## rpmA Large ribosomal subunit protein bL27, Zymomonas mobilis

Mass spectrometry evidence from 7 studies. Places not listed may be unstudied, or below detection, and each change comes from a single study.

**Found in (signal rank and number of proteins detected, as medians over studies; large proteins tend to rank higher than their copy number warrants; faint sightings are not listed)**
  cultured cells [no. 200 of 1500 (7 studies, 150 to 390)]

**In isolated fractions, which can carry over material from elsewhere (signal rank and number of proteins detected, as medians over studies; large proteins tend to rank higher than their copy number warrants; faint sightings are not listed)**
  cultured cells, culture medium [no. 360 of 1200 (1 study)]

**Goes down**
  cell pellets of Zymomonas mobilis ZM4 expressing Caulobacter crescentus glycosyl hydrolase GH3 | cellobiose-adapted growth vs glucose growth | 2.2-fold (n=3)
  extracellular fraction (culture supernatant) of Zymomonas mobilis ZM4 expressing Caulobacter crescentus glycosyl hydrolase GH3 | cellobiose-adapted growth vs glucose growth | 2.1-fold (n=3)
  anaerobic minimal-medium cultures of Zymomonas mobilis ZM4 grown on glucose | 6 h vs first sample during ammonium-limited shift to N2 fixation | 2.1-fold (n=3)
  Zymomonas mobilis ZM4 cultures grown anaerobically | 0.6 M ethanol vs untreated minimal medium | 1.6-fold (n=3)
  Zymomonas mobilis ZM4 cultures grown anaerobically | 0.8 M ethanol vs untreated minimal medium | 1.7-fold (n=3)
  Zymomonas mobilis ZM4 cultures grown anaerobically | 0.15 M isobutanol vs untreated minimal medium | 1.6-fold (n=4)